Danio rerio cdkn2aipnl – CDKN2A-interacting protein N-terminal-like

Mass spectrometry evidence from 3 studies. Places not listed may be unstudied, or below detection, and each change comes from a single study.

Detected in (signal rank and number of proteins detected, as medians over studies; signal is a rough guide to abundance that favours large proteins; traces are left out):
* endothelial cells — #870 of 2000 (1 study)
* liver — #2400 of 5200 (1 study)
* larva — #3900 of 6000 (1 study)